Proteome of untreated human A431 epidermoid carcinoma cells expressing CCKBR (1 to 503 of 3523)

A431 is a human epidermoid (squamous) carcinoma cell line. Here it has been engineered to express the cholecystokinin B receptor (CCKBR), the target of minigastrin-based radiopharmaceuticals. These are confluent cells kept in normal growth medium without any radiolabelled compound, serving as the untreated reference. Whole-cell lysates were digested and analysed by label-free mass spectrometry.

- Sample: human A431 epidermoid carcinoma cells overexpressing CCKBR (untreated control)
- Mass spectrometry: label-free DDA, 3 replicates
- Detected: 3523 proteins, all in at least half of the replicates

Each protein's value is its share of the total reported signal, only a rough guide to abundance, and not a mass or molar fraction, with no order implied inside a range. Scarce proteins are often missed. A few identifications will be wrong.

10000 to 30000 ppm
gene	protein name
ACTG1	Actin, cytoplasmic 2
ACTN1	Alpha-actinin-1
EEF1A1/EEF1A1P5	Elongation factor 1-alpha 1
ENO1	Alpha-enolase
HSP90AB1	Heat shock protein HSP 90-beta
HSPA8	Heat shock cognate 71 kDa protein
MYH9	Myosin-9
PKM	Pyruvate kinase PKM

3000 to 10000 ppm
symbol	protein name
ACTN4	Alpha-actinin-4
AHNAK	Neuroblast differentiation-associated protein AHNAK
ALDOA	Fructose-bisphosphate aldolase A
ANXA1	Annexin A1
ANXA2/ANXA2P2	Annexin A2
ATP5F1B	ATP synthase F(1) complex subunit beta, mitochondrial
CFL1	Cofilin-1
CTTN	Src substrate cortactin
EEF1G	Elongation factor 1-gamma
EEF2	Elongation factor 2
EGFR	Epidermal growth factor receptor
EIF4A1	Eukaryotic initiation factor 4A-I
EIF5A/EIF5AL1	Eukaryotic translation initiation factor 5A-1
FLNA	Filamin-A
FSCN1	Fascin
GAPDH	Glyceraldehyde-3-phosphate dehydrogenase
H2AC14/H2AC12/H2AJ/…	Histone H2A type 1-J
H2BC14/H2BC15/H2BC9/…	Histone H2B type 1-M
H4C1	Histone H4
HNRNPA1/HNRNPA1L2	Heterogeneous nuclear ribonucleoprotein A1
HNRNPA2B1	Heterogeneous nuclear ribonucleoproteins A2/B1
HNRNPK	Heterogeneous nuclear ribonucleoprotein K
HSP90AA1	Heat shock protein HSP 90-alpha
HSP90B1	Endoplasmin
HSPA1B/HSPA1A	Heat shock 70 kDa protein 1B
HSPA5	Endoplasmic reticulum chaperone BiP
HSPA9	Stress-70 protein, mitochondrial
HSPD1	60 kDa heat shock protein, mitochondrial
KRT18	Keratin, type I cytoskeletal 18
KRT8	Keratin, type II cytoskeletal 8
LCP1	Plastin-2
LDHA	L-lactate dehydrogenase A chain
LDHB	L-lactate dehydrogenase B chain
NCL	Nucleolin
NME2	Nucleoside diphosphate kinase B
NPM1	Nucleophosmin
PFN1	Profilin-1
PGAM1	Phosphoglycerate mutase 1
PGK1	Phosphoglycerate kinase 1
PLEC	Plectin
PRDX1	Peroxiredoxin-1
RPL4	Large ribosomal subunit protein uL4
SFN	14-3-3 protein sigma
TKT	Transketolase
TPI1	Triosephosphate isomerase
TUBA1B	Tubulin alpha-1B chain
TUBB4B	Tubulin beta-4B chain
VCP	Transitional endoplasmic reticulum ATPase
YWHAE	14-3-3 protein epsilon
YWHAZ	14-3-3 protein zeta/delta

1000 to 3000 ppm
gene name	protein name
AHCY	Adenosylhomocysteinase
ALDH1A3	Retinaldehyde dehydrogenase 3
ATP1A1	Sodium/potassium-transporting ATPase subunit alpha-1
ATP5F1A	ATP synthase F(1) complex subunit alpha, mitochondrial
CALML3	Calmodulin-like protein 3
CALR	Calreticulin
CAP1	Adenylyl cyclase-associated protein 1
CCT2	T-complex protein 1 subunit beta
CCT3	T-complex protein 1 subunit gamma
CCT4	T-complex protein 1 subunit delta
CCT5	T-complex protein 1 subunit epsilon
CCT6A	T-complex protein 1 subunit zeta
CCT7	T-complex protein 1 subunit eta
CCT8	T-complex protein 1 subunit theta
CLTC	Clathrin heavy chain 1
DARS1	Aspartate--tRNA ligase, cytoplasmic
DDX17	Probable ATP-dependent RNA helicase DDX17
DDX39B	Spliceosome RNA helicase DDX39B
DDX3X	ATP-dependent RNA helicase DDX3X
DDX5	Probable ATP-dependent RNA helicase DDX5
DSP	Desmoplakin
EEF1D	Elongation factor 1-delta
EIF3A	Eukaryotic translation initiation factor 3 subunit A
EIF3B	Eukaryotic translation initiation factor 3 subunit B
EIF4G1	Eukaryotic translation initiation factor 4 gamma 1
EZR	Ezrin
FASN	Fatty acid synthase
FKBP4	Peptidyl-prolyl cis-trans isomerase FKBP4
FLNB	Filamin-B
FUBP1	Far upstream element-binding protein 1
G3BP1	Ras GTPase-activating protein-binding protein 1
GDI2	Rab GDP dissociation inhibitor beta
GMPS	GMP synthase [glutamine-hydrolyzing]
GOT2	Aspartate aminotransferase, mitochondrial
GPI	Glucose-6-phosphate isomerase
GSTP1	Glutathione S-transferase P
H3-3A	Histone H3.3
HMGB1/HMGB1P1	High mobility group protein B1
HNRNPA0	Heterogeneous nuclear ribonucleoprotein A0
HNRNPA3	Heterogeneous nuclear ribonucleoprotein A3
HNRNPC	Heterogeneous nuclear ribonucleoproteins C1/C2
HNRNPF	Heterogeneous nuclear ribonucleoprotein F
HNRNPL	Heterogeneous nuclear ribonucleoprotein L
HNRNPM	Heterogeneous nuclear ribonucleoprotein M
HNRNPR	Heterogeneous nuclear ribonucleoprotein R
HNRNPU	Heterogeneous nuclear ribonucleoprotein U
HSPA4	Heat shock 70 kDa protein 4
HSPH1	Heat shock protein 105 kDa
ILF3	Interleukin enhancer-binding factor 3
IMPDH2	Inosine-5'-monophosphate dehydrogenase 2
IQGAP1	Ras GTPase-activating-like protein IQGAP1
KPNB1	Importin subunit beta-1
KRT7	Keratin, type II cytoskeletal 7
LGALS1	Galectin-1
LMNA	Prelamin-A/C
LMNB1	Lamin-B1
LRPPRC	Leucine-rich PPR motif-containing protein, mitochondrial
MAGEA4	Melanoma-associated antigen 4
MATR3	Matrin-3
MDH2	Malate dehydrogenase, mitochondrial
MIF	Macrophage migration inhibitory factor
MSN	Moesin
MTHFD1	C-1-tetrahydrofolate synthase, cytoplasmic
MYL12A/MYL12B	Myosin regulatory light chain 12A
MYL6	Myosin light polypeptide 6
NASP	Nuclear autoantigenic sperm protein
NDRG1	Protein NDRG1
NONO	Non-POU domain-containing octamer-binding protein
P4HB	Protein disulfide-isomerase
PA2G4	Proliferation-associated protein 2G4
PABPC1	Polyadenylate-binding protein 1
PCBP1	Poly(rC)-binding protein 1
PCNA	Proliferating cell nuclear antigen
PDIA3	Protein disulfide-isomerase A3
PDIA6	Protein disulfide-isomerase A6
PEBP1	Phosphatidylethanolamine-binding protein 1
PHB1	Prohibitin 1
PHB2	Prohibitin-2
PHGDH	D-3-phosphoglycerate dehydrogenase
PPA1	Inorganic pyrophosphatase
PPIA	Peptidyl-prolyl cis-trans isomerase A
PPIB	Peptidyl-prolyl cis-trans isomerase B
PRDX2	Peroxiredoxin-2
PRKDC	DNA-dependent protein kinase catalytic subunit
PSMD2	26S proteasome non-ATPase regulatory subunit 2
PTBP1	Polypyrimidine tract-binding protein 1
PTMA	Prothymosin alpha
RACK1	Small ribosomal subunit protein RACK1
RAN	GTP-binding nuclear protein Ran
RANBP1	Ran-specific GTPase-activating protein
RBMX	RNA-binding motif protein, X chromosome
RPL12	Large ribosomal subunit protein uL11
RPL13	Large ribosomal subunit protein eL13
RPL18	Large ribosomal subunit protein eL18
RPL23	Large ribosomal subunit protein uL14
RPL3	Large ribosomal subunit protein uL3
RPL32	Large ribosomal subunit protein eL32
RPL5	Large ribosomal subunit protein uL18
RPL6	Large ribosomal subunit protein eL6
RPL7	Large ribosomal subunit protein uL30
RPL7A	Large ribosomal subunit protein eL8
RPL8	Large ribosomal subunit protein uL2
RPL9	Large ribosomal subunit protein uL6
RPLP0/RPLP0P6	Large ribosomal subunit protein uL10
RPLP2	Large ribosomal subunit protein P2
RPS12	Small ribosomal subunit protein eS12
RPS19	Small ribosomal subunit protein eS19
RPS2	Small ribosomal subunit protein uS5
RPS27A/UBB/UBC	Ubiquitin-ribosomal protein eS31 fusion protein
RPS3	Small ribosomal subunit protein uS3
RPS3A	Small ribosomal subunit protein eS1
RPS4X	Small ribosomal subunit protein eS4, X isoform
RPS8	Small ribosomal subunit protein eS8
RPS9	Small ribosomal subunit protein uS4
RPSA	Small ribosomal subunit protein uS2
RUVBL1	RuvB-like 1
RUVBL2	RuvB-like 2
SARS1	Serine--tRNA ligase, cytoplasmic
SERBP1	SERPINE1 mRNA-binding protein 1
SET	Protein SET
SFPQ	Splicing factor, proline- and glutamine-rich
SLC25A6	ADP/ATP translocase 3
STIP1	Stress-induced-phosphoprotein 1
SYNCRIP	Heterogeneous nuclear ribonucleoprotein Q
TAGLN2	Transgelin-2
TARS1	Threonine--tRNA ligase 1, cytoplasmic
TCP1	T-complex protein 1 subunit alpha
TLN1	Talin-1
TPM4	Tropomyosin alpha-4 chain
TUBB	Tubulin beta chain
TUFM	Elongation factor Tu, mitochondrial
TXN	Thioredoxin
UBA1	Ubiquitin-like modifier-activating enzyme 1
VCL	Vinculin
XRCC5	X-ray repair cross-complementing protein 5
XRCC6	X-ray repair cross-complementing protein 6
YBX1	Y-box-binding protein 1
YWHAB	14-3-3 protein beta/alpha
YWHAQ	14-3-3 protein theta

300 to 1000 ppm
gene	protein name
AARS1	Alanine--tRNA ligase, cytoplasmic
ABCE1	ATP-binding cassette sub-family E member 1
ACADVL	Very long-chain specific acyl-CoA dehydrogenase, mitochondrial
ACLY	ATP-citrate synthase
ACO2	Aconitate hydratase, mitochondrial
ACTA1/ACTC1/ACTG2/…	Actin, alpha skeletal muscle
ACTR2	Actin-related protein 2
ACTR3	Actin-related protein 3
ADK	Adenosine kinase
AHSA1	Activator of 90 kDa heat shock protein ATPase homolog 1
AK2	Adenylate kinase 2, mitochondrial
AKR1A1	Aldo-keto reductase family 1 member A1
ALDH18A1	Delta-1-pyrroline-5-carboxylate synthase
ALDH7A1	Alpha-aminoadipic semialdehyde dehydrogenase
ANP32A	Acidic leucine-rich nuclear phosphoprotein 32 family member A
ANP32B	Acidic leucine-rich nuclear phosphoprotein 32 family member B
ANXA5	Annexin A5
ARF4	ADP-ribosylation factor 4
ARHGDIA	Rho GDP-dissociation inhibitor 1
ARPC2	Actin-related protein 2/3 complex subunit 2
ASS1	Argininosuccinate synthase
ATIC	Bifunctional purine biosynthesis protein ATIC
BAG3	BAG family molecular chaperone regulator 3
BLVRB	Flavin reductase (NADPH)
BTF3	Transcription factor BTF3
C1QBP	Complement component 1 Q subcomponent-binding protein, mitochondrial
CA2	Carbonic anhydrase 2
CAD	Multifunctional protein CAD
CALM1	Calmodulin
CANX	Calnexin
CAPNS1	Calpain small subunit 1
CAPRIN1	Caprin-1
CAPZA1	F-actin-capping protein subunit alpha-1
CAPZB	F-actin-capping protein subunit beta
CBR1	Carbonyl reductase [NADPH] 1
CBX3	Chromobox protein homolog 3
CDC37	Hsp90 co-chaperone Cdc37
CHORDC1	Cysteine and histidine-rich domain-containing protein 1
CLIC1	Chloride intracellular channel protein 1
CNN3	Calponin-3
COPA	Coatomer subunit alpha
COPB2	Coatomer subunit beta'
COPG1	Coatomer subunit gamma-1
CORO1C	Coronin-1C
CPNE1	Copine-1
CPNE3	Copine-3
CS	Citrate synthase, mitochondrial
CSDE1	Cold shock domain-containing protein E1
CSE1L	Exportin-2
CTNNA1	Catenin alpha-1
CTNND1	Catenin delta-1
CTSD	Cathepsin D
CYCS	Cytochrome c
DDB1	DNA damage-binding protein 1
DDT/DDTL	D-dopachrome decarboxylase
DDX1	ATP-dependent RNA helicase DDX1
DDX21	Nucleolar RNA helicase 2
DHX15	ATP-dependent RNA helicase DHX15
DHX9	ATP-dependent RNA helicase A
DIAPH1	Protein diaphanous homolog 1
DLD	Dihydrolipoyl dehydrogenase, mitochondrial
DLST	Dihydrolipoyllysine-residue succinyltransferase component of 2-oxoglutarate dehydrogenase complex, mitochondrial
DNAJA1	DnaJ homolog subfamily A member 1
DNAJA2	DnaJ homolog subfamily A member 2
DNM1L	Dynamin-1-like protein
DSTN	Destrin
DUT	Deoxyuridine 5'-triphosphate nucleotidohydrolase, mitochondrial
DYNC1H1	Cytoplasmic dynein 1 heavy chain 1
EEF1B2	Elongation factor 1-beta
EFHD2	EF-hand domain-containing protein D2
EFTUD2	116 kDa U5 small nuclear ribonucleoprotein component
EHD1	EH domain-containing protein 1
EIF2A	Eukaryotic translation initiation factor 2A
EIF2S1	Eukaryotic translation initiation factor 2 subunit 1
EIF2S2	Eukaryotic translation initiation factor 2 subunit 2
EIF2S3/EIF2S3B	Eukaryotic translation initiation factor 2 subunit 3
EIF3C/EIF3CL	Eukaryotic translation initiation factor 3 subunit C
EIF3D	Eukaryotic translation initiation factor 3 subunit D
EIF3E	Eukaryotic translation initiation factor 3 subunit E
EIF3F	Eukaryotic translation initiation factor 3 subunit F
EIF3I	Eukaryotic translation initiation factor 3 subunit I
EIF4A3	Eukaryotic initiation factor 4A-III
EIF4B	Eukaryotic translation initiation factor 4B
EIF4H	Eukaryotic translation initiation factor 4H
EIF6	Eukaryotic translation initiation factor 6
EPPK1	Epiplakin
EPRS1	Bifunctional glutamate/proline--tRNA ligase
ETF1	Eukaryotic peptide chain release factor subunit 1
ETFA	Electron transfer flavoprotein subunit alpha, mitochondrial
ETFB	Electron transfer flavoprotein subunit beta
FBL	rRNA 2'-O-methyltransferase fibrillarin
FEN1	Flap endonuclease 1
FH	Fumarate hydratase, mitochondrial
FUS	RNA-binding protein FUS
G6PD	Glucose-6-phosphate 1-dehydrogenase
GANAB	Neutral alpha-glucosidase AB
GARS1	Glycine--tRNA ligase
GART	Trifunctional purine biosynthetic protein adenosine-3
GCLM	Glutamate--cysteine ligase regulatory subunit
GLUD1/GLUD2	Glutamate dehydrogenase 1, mitochondrial
GOT1	Aspartate aminotransferase, cytoplasmic
GSPT1	Eukaryotic peptide chain release factor GTP-binding subunit ERF3A
GSTO1	Glutathione S-transferase omega-1
HADHA	Trifunctional enzyme subunit alpha, mitochondrial
HADHB	Trifunctional enzyme subunit beta, mitochondrial
HDGF	Hepatoma-derived growth factor
HINT1	Adenosine 5'-monophosphoramidase HINT1
HLA-A	HLA class I histocompatibility antigen, A alpha chain
HMGA1	High mobility group protein HMG-I/HMG-Y
HNRNPD	Heterogeneous nuclear ribonucleoprotein D0
HNRNPH1	Heterogeneous nuclear ribonucleoprotein H
HPRT1	Hypoxanthine-guanine phosphoribosyltransferase
HSPE1	10 kDa heat shock protein, mitochondrial
IARS1	Isoleucine--tRNA ligase, cytoplasmic
IDH1	Isocitrate dehydrogenase [NADP] cytoplasmic
ILF2	Interleukin enhancer-binding factor 2
IMMT	MICOS complex subunit MIC60
IPO5	Importin-5
IPO7	Importin-7
JUP	Junction plakoglobin
KARS1	Lysine--tRNA ligase
KHDRBS1	KH domain-containing, RNA-binding, signal transduction-associated protein 1
KHSRP	Far upstream element-binding protein 2
KPNA2	Importin subunit alpha-1
KRT15	Keratin, type I cytoskeletal 15
KRT5	Keratin, type II cytoskeletal 5
LANCL2	LanC-like protein 2
LASP1	LIM and SH3 domain protein 1
LIMA1	LIM domain and actin-binding protein 1
LTA4H	Leukotriene A-4 hydrolase
MACROH2A1	Core histone macro-H2A.1
MAP4	Microtubule-associated protein 4
MAPRE1	Microtubule-associated protein RP/EB family member 1
MARCKS	Myristoylated alanine-rich C-kinase substrate
MAT2A	S-adenosylmethionine synthase isoform type-2
MCM2	DNA replication licensing factor MCM2
MCM3	DNA replication licensing factor MCM3
MCM4	DNA replication licensing factor MCM4
MCM5	DNA replication licensing factor MCM5
MCM6	DNA replication licensing factor MCM6
MCM7	DNA replication licensing factor MCM7
MDH1	Malate dehydrogenase, cytoplasmic
MTAP	S-methyl-5'-thioadenosine phosphorylase
NACA	Nascent polypeptide-associated complex subunit alpha
NAMPT	Nicotinamide phosphoribosyltransferase
NAP1L1	Nucleosome assembly protein 1-like 1
NAP1L4	Nucleosome assembly protein 1-like 4
NARS1	Asparagine--tRNA ligase, cytoplasmic
NME1	Nucleoside diphosphate kinase A
NOLC1	Nucleolar and coiled-body phosphoprotein 1
NPC2	NPC intracellular cholesterol transporter 2
NPEPPS	Puromycin-sensitive aminopeptidase
NQO1	NAD(P)H dehydrogenase [quinone] 1
NSUN2	RNA cytosine C(5)-methyltransferase NSUN2
NUDC	Nuclear migration protein nudC
NUDT5	ADP-sugar pyrophosphatase
NUMA1	Nuclear mitotic apparatus protein 1
OAT	Ornithine aminotransferase, mitochondrial
OLA1	Obg-like ATPase 1
PAICS	Bifunctional phosphoribosylaminoimidazole carboxylase/phosphoribosylaminoimidazole succinocarboxamide synthetase
PARK7	Parkinson disease protein 7
PARP1	Poly [ADP-ribose] polymerase 1
PCBP2	Poly(rC)-binding protein 2
PCMT1	Protein-L-isoaspartate(D-aspartate) O-methyltransferase
PDIA4	Protein disulfide-isomerase A4
PDLIM1	PDZ and LIM domain protein 1
PFKP	ATP-dependent 6-phosphofructokinase, platelet type
PGD	6-phosphogluconate dehydrogenase, decarboxylating
PGM1	Phosphoglucomutase-1
PLIN3	Perilipin-3
PLS3	Plastin-3
PPP1CA	Serine/threonine-protein phosphatase PP1-alpha catalytic subunit
PPP2R1A	Serine/threonine-protein phosphatase 2A 65 kDa regulatory subunit A alpha isoform
PRDX3	Thioredoxin-dependent peroxide reductase, mitochondrial
PRDX5	Peroxiredoxin-5, mitochondrial
PRDX6	Peroxiredoxin-6
PRKCSH	Glucosidase 2 subunit beta
PRMT1	Protein arginine N-methyltransferase 1
PRPF19	Pre-mRNA-processing factor 19
PRPF8	Pre-mRNA-processing-splicing factor 8
PSAP	Prosaposin
PSAT1	Phosphoserine aminotransferase
PSMA1	Proteasome subunit alpha type-1
PSMA2	Proteasome subunit alpha type-2
PSMA4	Proteasome subunit alpha type-4
PSMA5	Proteasome subunit alpha type-5
PSMA6	Proteasome subunit alpha type-6
PSMA7/PSMA8	Proteasome subunit alpha type-7
PSMB1	Proteasome subunit beta type-1
PSMC1	26S proteasome regulatory subunit 4
PSMC2	26S proteasome regulatory subunit 7
PSMC3	26S proteasome regulatory subunit 6A
PSMC4	26S proteasome regulatory subunit 6B
PSMC5	26S proteasome regulatory subunit 8
PSMC6	26S proteasome regulatory subunit 10B
PSMD1	26S proteasome non-ATPase regulatory subunit 1
PSME1	Proteasome activator complex subunit 1
PSPH	Phosphoserine phosphatase
PTGES3	Prostaglandin E synthase 3
PUF60	Poly(U)-binding-splicing factor PUF60
RAB7A	Ras-related protein Rab-7a
RAD23B	UV excision repair protein RAD23 homolog B
RALY	RNA-binding protein Raly
RANGAP1	Ran GTPase-activating protein 1
RAP1GDS1	Rap1 GTPase-GDP dissociation stimulator 1
RARS1	Arginine--tRNA ligase, cytoplasmic
RBBP4	Histone-binding protein RBBP4
RBBP7	Histone-binding protein RBBP7
RBM14	RNA-binding protein 14
RBM39	RNA-binding protein 39
RCN1	Reticulocalbin-1
RNH1	Ribonuclease inhibitor
RPL10	Large ribosomal subunit protein uL16
RPL10A	Large ribosomal subunit protein uL1
RPL11	Large ribosomal subunit protein uL5
RPL13A/RPL13AP3	Large ribosomal subunit protein uL13
RPL14	Large ribosomal subunit protein eL14
RPL15	Large ribosomal subunit protein eL15
RPL17	Large ribosomal subunit protein uL22
RPL18A	Large ribosomal subunit protein eL20
RPL19	Large ribosomal subunit protein eL19
RPL21	Large ribosomal subunit protein eL21
RPL22	Large ribosomal subunit protein eL22
RPL23A	Large ribosomal subunit protein uL23
RPL24	Large ribosomal subunit protein eL24
RPL26	Large ribosomal subunit protein uL24
RPL27	Large ribosomal subunit protein eL27
RPL27A	Large ribosomal subunit protein uL15
RPL28	Large ribosomal subunit protein eL28
RPL30	Large ribosomal subunit protein eL30
RPL31	Large ribosomal subunit protein eL31
RPL34	Large ribosomal subunit protein eL34
RPL35	Large ribosomal subunit protein uL29
RPL35A	Large ribosomal subunit protein eL33
RPL36	Large ribosomal subunit protein eL36
RPLP1	Large ribosomal subunit protein P1
RPS11	Small ribosomal subunit protein uS17
RPS13	Small ribosomal subunit protein uS15
RPS14	Small ribosomal subunit protein uS11
RPS15A	Small ribosomal subunit protein uS8
RPS16	Small ribosomal subunit protein uS9
RPS17	Small ribosomal subunit protein eS17
RPS18	Small ribosomal subunit protein uS13
RPS20	Small ribosomal subunit protein uS10
RPS25	Small ribosomal subunit protein eS25
RPS27	Small ribosomal subunit protein eS27
RPS5	Small ribosomal subunit protein uS7
RPS6	Small ribosomal subunit protein eS6
RPS7	Small ribosomal subunit protein eS7
RSL1D1	Ribosomal L1 domain-containing protein 1
RTCB	RNA-splicing ligase RtcB homolog
S100A11	Protein S100-A11
S100A2	Protein S100-A2
SDHA	Succinate dehydrogenase [ubiquinone] flavoprotein subunit, mitochondrial
SEPTIN9	Septin-9
SERPINH1	Serpin H1
SF1	Splicing factor 1
SF3A1	Splicing factor 3A subunit 1
SF3B2	Splicing factor 3B subunit 2
SF3B3	Splicing factor 3B subunit 3
SHMT2	Serine hydroxymethyltransferase, mitochondrial
SLC3A2	Amino acid transporter heavy chain SLC3A2
SND1	Staphylococcal nuclease domain-containing protein 1
SNRNP200	U5 small nuclear ribonucleoprotein 200 kDa helicase
SNRNP70	U1 small nuclear ribonucleoprotein 70 kDa
SNRPD2	Small nuclear ribonucleoprotein Sm D2
SNRPD3	Small nuclear ribonucleoprotein Sm D3
SNRPN/SNRPB	Small nuclear ribonucleoprotein-associated protein N
SOD1	Superoxide dismutase [Cu-Zn]
SORD	Sorbitol dehydrogenase
SPTAN1	Spectrin alpha chain, non-erythrocytic 1
SPTBN1	Spectrin beta chain, non-erythrocytic 1
SRSF1	Serine/arginine-rich splicing factor 1
SRSF3	Serine/arginine-rich splicing factor 3
SRSF6	Serine/arginine-rich splicing factor 6
SSB	Lupus La protein
ST13/ST13P5	Hsc70-interacting protein
STOML2	Stomatin-like protein 2, mitochondrial
STRAP	Serine-threonine kinase receptor-associated protein
TALDO1	Transaldolase
TBCA	Tubulin-specific chaperone A
TCOF1	Treacle protein
TFG	Protein TFG
THRAP3	Thyroid hormone receptor-associated protein 3
TPD52L2	Tumor protein D54
TPM3	Tropomyosin alpha-3 chain
TPR	Nucleoprotein TPR
TPT1	Translationally-controlled tumor protein
TRAP1	Heat shock protein 75 kDa, mitochondrial
TRIM28	Transcription intermediary factor 1-beta
TUBA1C	Tubulin alpha-1C chain
TUBB8/TUBB8B	Tubulin beta-8 chain
TXNDC5	Thioredoxin domain-containing protein 5
U2AF2	Splicing factor U2AF 65 kDa subunit
UBE2L3	Ubiquitin-conjugating enzyme E2 L3
UBE2N	Ubiquitin-conjugating enzyme E2 N
UPF1	Regulator of nonsense transcripts 1
UQCRC1	Cytochrome b-c1 complex subunit 1, mitochondrial
UQCRC2	Cytochrome b-c1 complex subunit 2, mitochondrial
VDAC1	Non-selective voltage-gated ion channel VDAC1
VDAC2	Non-selective voltage-gated ion channel VDAC2
WDR1	WD repeat-containing protein 1
XPO1	Exportin-1
YARS1	Tyrosine--tRNA ligase, cytoplasmic
YBX3	Y-box-binding protein 3
YWHAG	14-3-3 protein gamma

The most abundant proteins are the usual core of cultured cells: chaperones such as HSP90 and HSC70, cytoplasmic actin, translation elongation factors and glycolytic enzymes. EGFR ranks unusually high for a membrane receptor, consistent with the strong EGFR gene amplification for which A431 cells are known. The simple epithelial keratins 8 and 18 and the epithelial 14-3-3 sigma (SFN) also rank high.